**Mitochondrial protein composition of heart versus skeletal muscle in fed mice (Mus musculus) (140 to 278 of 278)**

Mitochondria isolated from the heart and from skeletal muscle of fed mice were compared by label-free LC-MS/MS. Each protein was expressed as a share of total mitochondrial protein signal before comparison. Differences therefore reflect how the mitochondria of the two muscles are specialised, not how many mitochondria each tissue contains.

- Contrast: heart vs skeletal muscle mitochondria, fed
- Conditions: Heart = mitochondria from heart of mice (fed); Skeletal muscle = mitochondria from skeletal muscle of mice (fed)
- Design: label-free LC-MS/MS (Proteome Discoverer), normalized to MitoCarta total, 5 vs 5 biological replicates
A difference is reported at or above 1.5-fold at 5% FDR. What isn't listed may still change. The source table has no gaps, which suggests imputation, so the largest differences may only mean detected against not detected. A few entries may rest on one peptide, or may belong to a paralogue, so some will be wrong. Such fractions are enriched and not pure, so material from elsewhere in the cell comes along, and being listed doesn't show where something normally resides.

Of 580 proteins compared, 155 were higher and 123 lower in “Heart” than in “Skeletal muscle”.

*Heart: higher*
gene,name,factor
Dhrs4,Dehydrogenase/reductase SDR family member 4,2.7x
Acaa2,"3-ketoacyl-CoA thiolase, mitochondrial",2.7x
Ppif,"Peptidyl-prolyl cis-trans isomerase F, mitochondrial",2.6x
Bckdha,"2-oxoisovalerate dehydrogenase subunit alpha, mitochondrial",2.6x
Chchd6,MICOS complex subunit Mic25,2.5x
Ghitm,Growth hormone-inducible transmembrane protein,2.5x
Dnajc28,DnaJ homolog subfamily C member 28,2.5x
Grhpr,Glyoxylate reductase/hydroxypyruvate reductase,2.5x
Hadh,"Hydroxyacyl-coenzyme A dehydrogenase, mitochondrial",2.4x
Sdhaf2,"Succinate dehydrogenase assembly factor 2, mitochondrial",2.4x
Chchd7,Coiled-coil-helix-coiled-coil-helix domain-containing protein 7,2.4x
Etfdh,"Electron transfer flavoprotein-ubiquinone oxidoreductase, mitochondrial",2.4x
Fdx1,"Adrenodoxin, mitochondrial",2.4x
Bckdhb,"2-oxoisovalerate dehydrogenase subunit beta, mitochondrial",2.3x
Adhfe1,"Hydroxyacid-oxoacid transhydrogenase, mitochondrial",2.3x
Acsf3,"Malonate--CoA ligase ACSF3, mitochondrial",2.3x
Cars2,"Probable cysteine--tRNA ligase, mitochondrial",2.3x
Sco1,"Protein SCO1 homolog, mitochondrial",2.3x
Acadm,"Medium-chain specific acyl-CoA dehydrogenase, mitochondrial",2.3x
Hadha,"Trifunctional enzyme subunit alpha, mitochondrial",2.3x
Mrpl44,Large ribosomal subunit protein mL44,2.3x
Kyat3,Kynurenine--oxoglutarate transaminase 3,2.3x
Hadhb,"Trifunctional enzyme subunit beta, mitochondrial",2.2x
Dmac2l,"ATP synthase subunit s, mitochondrial",2.2x
Tomm40,Mitochondrial import receptor subunit TOM40 homolog,2.2x
Isoc2a,Isochorismatase domain-containing protein 2A,2.2x
Grpel1,"GrpE protein homolog 1, mitochondrial",2.2x
Chchd1,Small ribosomal subunit protein mS37,2.1x
Oxa1l,Mitochondrial inner membrane protein OXA1L,2.1x
Plpbp,Pyridoxal phosphate homeostasis protein,2.1x
Echs1,"Enoyl-CoA hydratase, mitochondrial",2.1x
Mrps16,Small ribosomal subunit protein bS16m,2.1x
Decr1,"2,4-dienoyl-CoA reductase [(3E)-enoyl-CoA-producing], mitochondrial",2.1x
Cpt2,"Carnitine O-palmitoyltransferase 2, mitochondrial",2.1x
Mccc1,"Methylcrotonoyl-CoA carboxylase subunit alpha, mitochondrial",2.1x
Pnpt1,"Polyribonucleotide nucleotidyltransferase 1, mitochondrial",2.1x
Acot13,Acyl-coenzyme A thioesterase 13,2x
Ndufaf2,NADH dehydrogenase [ubiquinone] 1 alpha subcomplex assembly factor 2,2x
Mtco1,Cytochrome c oxidase subunit 1,2x
Ppa2,"Inorganic pyrophosphatase 2, mitochondrial",2x
Ociad1,OCIA domain-containing protein 1,2x
Hint2,Adenosine 5'-monophosphoramidase HINT2,1.9x
Coa6,Cytochrome c oxidase assembly factor 6 homolog,1.9x
Vwa8,von Willebrand factor A domain-containing protein 8,1.9x
Acadl,"Long-chain specific acyl-CoA dehydrogenase, mitochondrial",1.9x
Ivd,"Isovaleryl-CoA dehydrogenase, mitochondrial",1.9x
Cmc2,COX assembly mitochondrial protein 2 homolog,1.8x
Sirt5,"NAD-dependent protein deacylase sirtuin-5, mitochondrial",1.8x
Oxct1,"Succinyl-CoA:3-ketoacid coenzyme A transferase 1, mitochondrial",1.8x
Mrpl19,Large ribosomal subunit protein bL19m,1.8x
Mrpl23,Large ribosomal subunit protein uL23m,1.8x
Nit1,Deaminated glutathione amidase,1.8x
Eci2,Enoyl-CoA delta isomerase 2,1.8x
Mrpl42,Large ribosomal subunit protein mL42,1.8x
Mrpl38,Large ribosomal subunit protein mL38,1.8x
Oxnad1,Oxidoreductase NAD-binding domain-containing protein 1,1.7x
Slc25a20,Mitochondrial carnitine/acylcarnitine carrier protein,1.7x
Yars2,"Tyrosine--tRNA ligase, mitochondrial",1.7x
Mrpl43,Large ribosomal subunit protein mL43,1.7x
Ndufb5,"NADH dehydrogenase [ubiquinone] 1 beta subcomplex subunit 5, mitochondrial",1.7x
Auh,"Methylglutaconyl-CoA hydratase, mitochondrial",1.7x
Ptgr3,Prostaglandin reductase-3,1.7x
Mrps6,Small ribosomal subunit protein bS6m,1.7x
Tmem143,Transmembrane protein 143,1.7x
Etfa,"Electron transfer flavoprotein subunit alpha, mitochondrial",1.7x
Bcs1l,Mitochondrial chaperone BCS1,1.7x
Msrb2,"Methionine-R-sulfoxide reductase B2, mitochondrial",1.7x
Timmdc1,"Complex I assembly factor TIMMDC1, mitochondrial",1.7x
Fmc1,Protein FMC1 homolog,1.6x
Mccc2,"Methylcrotonoyl-CoA carboxylase beta chain, mitochondrial",1.6x
Mrpl17,Large ribosomal subunit protein bL17m,1.6x
Timm10b,Mitochondrial import inner membrane translocase subunit Tim10 B,1.6x
Mrpl58,Large ribosomal subunit protein mL62,1.6x
Mrps18b,Small ribosomal subunit protein mS40,1.6x
Suclg2,"Succinate--CoA ligase [GDP-forming] subunit beta, mitochondrial",1.6x
Etfb,Electron transfer flavoprotein subunit beta,1.6x
Aldh2,"Aldehyde dehydrogenase, mitochondrial",1.5x
Prdx5,"Peroxiredoxin-5, mitochondrial",1.5x
Acadvl,"Very long-chain specific acyl-CoA dehydrogenase, mitochondrial",1.5x
Dguok,"Deoxyguanosine kinase, mitochondrial",1.5x
Ndufa1,NADH dehydrogenase [ubiquinone] 1 alpha subcomplex subunit 1,1.5x
Coq4,"Ubiquinone biosynthesis protein COQ4 homolog, mitochondrial",1.5x
Yme1l1,ATP-dependent zinc metalloprotease YME1L1,1.5x
Gpx4,Phospholipid hydroperoxide glutathione peroxidase GPX4,1.5x
Mars2,"Methionine--tRNA ligase, mitochondrial",1.5x

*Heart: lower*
gene_name,description,factor
Acot9,"Acyl-coenzyme A thioesterase 9, mitochondrial",2x
Mrpl52,Large ribosomal subunit protein mL52,2x
Idh3a,"Isocitrate dehydrogenase [NAD] subunit alpha, mitochondrial",2x
Mgst1,Microsomal glutathione S-transferase 1,2x
Abhd11,sn-1-specific diacylglycerol lipase ABHD11,2x
Ssbp1,"Single-stranded DNA-binding protein, mitochondrial",2x
Ndufaf5,"Arginine-hydroxylase NDUFAF5, mitochondrial",2x
Dnajc11,DnaJ homolog subfamily C member 11,1.9x
Pdha2,"Pyruvate dehydrogenase E1 component subunit alpha, testis-specific form, mitochondrial",1.9x
Ndufv2,"NADH dehydrogenase [ubiquinone] flavoprotein 2, mitochondrial",1.9x
Sars2,"Serine--tRNA ligase, mitochondrial",1.9x
Coq7,"NADPH-dependent 3-demethoxyubiquinone 3-hydroxylase, mitochondrial",1.9x
Mocs1,Molybdenum cofactor biosynthesis protein 1,1.9x
Taco1,Translational activator of cytochrome c oxidase 1,1.9x
Mrpl30,Large ribosomal subunit protein uL30m,1.8x
Sdr39u1,Epimerase family protein SDR39U1,1.8x
Tamm41,"Phosphatidate cytidylyltransferase, mitochondrial",1.8x
Mrps28,Small ribosomal subunit protein bS1m,1.8x
Lap3,Cytosol aminopeptidase,1.8x
Ndufaf6,"NADH dehydrogenase (ubiquinone) complex I, assembly factor 6",1.8x
Coq5,"2-methoxy-6-polyprenyl-1,4-benzoquinol methylase, mitochondrial",1.8x
Aldh7a1,Alpha-aminoadipic semialdehyde dehydrogenase,1.7x
Gfer,FAD-linked sulfhydryl oxidase ALR,1.7x
Fahd2a,"Oxaloacetate tautomerase Fahd2a, mitochondrial",1.7x
Slc25a4,ADP/ATP translocase 1,1.7x
Glrx5,"Glutaredoxin-related protein 5, mitochondrial",1.7x
Naxe,NAD(P)H-hydrate epimerase,1.7x
Gcsh,"Glycine cleavage system H protein, mitochondrial",1.7x
Uqcc2,Ubiquinol-cytochrome c reductase complex assembly factor 2,1.7x
Gapdh,Glyceraldehyde-3-phosphate dehydrogenase,1.7x
Ckmt2,"Creatine kinase S-type, mitochondrial",1.7x
Pdk2,"[Pyruvate dehydrogenase (acetyl-transferring)] kinase isozyme 2, mitochondrial",1.7x
Pdk4,"[Pyruvate dehydrogenase (acetyl-transferring)] kinase isozyme 4, mitochondrial",1.6x
Mrps17,Small ribosomal subunit protein uS17m,1.6x
Tefm,"Transcription elongation factor, mitochondrial",1.6x
Mgst3,"Glutathione S-transferase 3, mitochondrial",1.6x
Rdh14,Retinol dehydrogenase 14,1.6x
Pitrm1,"Presequence protease, mitochondrial",1.6x
Ccdc127,Coiled-coil domain-containing protein 127,1.6x
Coq9,"Ubiquinone biosynthesis protein COQ9, mitochondrial",1.6x
Mrps22,Small ribosomal subunit protein mS22,1.6x
Ndufb4,NADH dehydrogenase [ubiquinone] 1 beta subcomplex subunit 4,1.6x
Pdhx,"Pyruvate dehydrogenase protein X component, mitochondrial",1.6x
Pmpcb,Mitochondrial-processing peptidase subunit beta,1.6x
Mdh2,"Malate dehydrogenase, mitochondrial",1.6x
L2hgdh,"L-2-hydroxyglutarate dehydrogenase, mitochondrial",1.6x
Maip1,"m-AAA protease-interacting protein 1, mitochondrial",1.6x
Coq3,"Ubiquinone biosynthesis O-methyltransferase, mitochondrial",1.6x
Cyb5b,Cytochrome b5 type B,1.5x
Lias,"Lipoyl synthase, mitochondrial",1.5x
Timm13,Mitochondrial import inner membrane translocase subunit Tim13,1.5x
Cisd3,"CDGSH iron-sulfur domain-containing protein 3, mitochondrial",1.5x
Fahd1,"Oxaloacetate tautomerase FAHD1, mitochondrial",1.5x
Uqcc4,Ubiquinol-cytochrome c reductase complex assembly factor 4,1.5x